Title: Mus musculus Col4a6 Collagen, type IV, alpha 6

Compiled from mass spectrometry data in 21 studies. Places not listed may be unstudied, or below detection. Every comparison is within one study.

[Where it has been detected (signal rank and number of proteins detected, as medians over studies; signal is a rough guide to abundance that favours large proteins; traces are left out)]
- thoracic aorta — rank 340 of 7900 (1 study)
- aorta — rank 620 of 2900 (2 studies, 430 to 800)
- back skin dermis — rank 730 of 1900 (1 study)
- cornea (Mus musculus with Homo sapiens) — rank 480 of 830 (1 study)
- superior mesenteric artery — rank 840 of 2400 (1 study)
- ileum — rank 600 of 1100 (1 study)
- cornea — rank 570 of 880 (1 study)
- ear dermis — rank 1200 of 2000 (1 study)
- stomach — rank 2400 of 7700 (3 studies, 2200 to 3200)
- skin — rank 1600 of 2600 (1 study)
- lung — rank 3200 of 7000 (3 studies, 1500 to 6600)
- lung fibroblasts — rank 3200 of 7100 (1 study)
- NSC-34 cells — rank 3100 of 6300 (1 study)
- cortical astrocytes — rank 3500 of 6500 (1 study)
- right ventricle — rank 3000 of 4900 (1 study)
- N9 microglia — rank 3600 of 6300 (1 study)
- left ventricle — rank 3200 of 4800 (1 study)
- testis — rank 4400 of 8600 (1 study)
- skin fibroblasts — rank 3700 of 5400 (1 study)
- gonadal adipose tissue — rank 4300 of 6400 (1 study)
- glomeruli — rank 5900 of 9700 (1 study)

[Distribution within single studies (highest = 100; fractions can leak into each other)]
- stomach 100, lung 69, gonadal adipose tissue 52, large intestine 25

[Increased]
- back skin of mice | old vs young | 2.7x (n=4)

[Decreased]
- mouse 661W photoreceptor-derived cells | 50 uM H2O2 for 12 h vs untreated | 2.2x (n=3)
- aorta of Ldlr-deficient mice | high-fat diet vs regular chow diet, 3 months | 3.3x (n=4)

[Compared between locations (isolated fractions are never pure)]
- Mus musculus nuclear extract | lung vs liver, ZT10 | quantified only in Lung ZT10 (n=3)